== Mouse liver metabolites after iron dextran versus saline infusion without irradiation, positive-mode LC-MS ==

Mice were given retro-orbital infusions of either saline or iron dextran twice a week for two weeks, totalling 50 mg of iron, to mimic iron overload in chronically transfused patients. None were irradiated, and livers were collected about a week after the last infusion. Iron dextran is cleared largely by liver macrophages, making the liver a major site of iron deposition.

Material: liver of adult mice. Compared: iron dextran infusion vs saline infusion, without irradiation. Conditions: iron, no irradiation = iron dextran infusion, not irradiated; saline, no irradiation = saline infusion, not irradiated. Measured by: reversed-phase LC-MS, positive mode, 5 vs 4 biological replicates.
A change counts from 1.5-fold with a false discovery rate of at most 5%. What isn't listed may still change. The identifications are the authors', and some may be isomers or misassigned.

Of 104 compounds compared, 22 were higher and 14 lower in “iron, no irradiation” than in “saline, no irradiation”.

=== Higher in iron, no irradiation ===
compound,fold,same direction in
Cytosine,19-fold,5/5
Pantetheine,4.7-fold,5/5
5-Hydroxyindoleacetic acid,3.1-fold,5/5
Asparagine,2.9-fold,5/5
Sphingosine,2.7-fold,5/5
Putrescine,2.6-fold,5/5
Methionine,2.3-fold,5/5
Carnosine,2.1-fold,5/5
Guanine,2.1-fold,5/5
Allantoic acid,2.1-fold,5/5
Phenylalanine,2.1-fold,5/5
Tryptophan,2.1-fold,5/5
Indole,2-fold,5/5
Tyrosine,2-fold,5/5
Guanosine,1.9-fold,5/5
Indole-3-acetic acid,1.9-fold,5/5
Threonine,1.8-fold,5/5
Serine,1.8-fold,5/5
Proline,1.7-fold,5/5
S-Adenosylmethionine,1.6-fold,5/5
Leucine or Isoleucine,1.5-fold,5/5
Ornithine,1.5-fold,5/5

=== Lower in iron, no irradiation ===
compound,fold,same direction in
Spermine,4.7-fold,5/5
Spermidine,3.5-fold,5/5
"5,6-Dihydrouracil",2.6-fold,5/5
Pantetheine 4'-phosphate,2.5-fold,5/5
CAR 14:1,2.3-fold,3/3
Picolinic acid,2.1-fold,5/5
CAR 4:0;OH,2-fold,5/5
Glucosamine,1.9-fold,5/5
Guanidoacetic acid,1.8-fold,5/5
CAR 14:0,1.7-fold,5/5
NADH,1.7-fold,5/5
Hypotaurine,1.5-fold,5/5
Nicotinamide,1.5-fold,5/5
Choline,1.5-fold,5/5

Many free amino acids rise together, including methionine with S-adenosylmethionine, aromatic amino acids and tryptophan-derived indoles. Spermine and spermidine fall sharply while putrescine rises, a shift within the polyamine pathway. The comparison cannot separate effects of iron from those of the dextran carrier.